== Putative oxidoreductase YgfK (ygfK) in Escherichia coli ==

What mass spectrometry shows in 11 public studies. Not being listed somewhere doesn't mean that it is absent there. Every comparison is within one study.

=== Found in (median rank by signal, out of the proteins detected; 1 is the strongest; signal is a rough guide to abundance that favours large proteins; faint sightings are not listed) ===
  biofilm: #630 of 2100 (2 studies, 360 to 890)
  cultured cells (Escherichia coli with Piromyces finnis): #720 of 1600 (1 study)
  cultured cells (Escherichia coli with Escherichia phage hildybeyeler): #1500 of 2400 (1 study)

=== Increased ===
  5x rnpA49 amplification vs rnpA49 parent, both at 40 C [Escherichia coli K-12 MG1655 cultures]: 1.6x (n=2)
  tusA deletion vs wild type [Escherichia coli BW25113 cells grown anaerobically in LB with nitrate]: 62x (n=3)
  corramycin (0.125x MIC) vs DMSO [Escherichia coli ATCC 25922 cells grown in LB to early stationary phase]: 2.6x (n=4)

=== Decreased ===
  periplasmic hGH production (DsbA signal peptide) vs empty vector [Escherichia coli W3110 Δrha cells carrying a rhamnose-inducible expression vector, grown in LB]: 3.4x (n=3)
  periplasmic hGH production (Hbp signal peptide) vs empty vector [Escherichia coli W3110 Δrha cells carrying a rhamnose-inducible expression vector, grown in LB]: 11x (n=3)
  periplasmic hGH production (OmpA signal peptide) vs empty vector [Escherichia coli W3110 Δrha cells carrying a rhamnose-inducible expression vector, grown in LB]: 2x (n=3)
  lon E240K suppressor vs rnpA49 parent, both at 30 C [Escherichia coli K-12 MG1655 cultures]: 2.3x (n=2)
  tolC ybjP double deletion vs wild type, stationary phase [Escherichia coli BW25113 cells grown in Mueller Hinton broth, stationary phase]: 6x (n=3)
  tsp deletion vs wild type [Escherichia coli K-12 MG1655 cells in late stationary phase LB culture]: 2.6x (n=3)

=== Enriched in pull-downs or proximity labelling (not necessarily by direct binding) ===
  Resc4 pull-down vs column without bait [soluble lysate of Escherichia coli on Ni-NTA columns]: quantified only in Resc4 bait (n=2)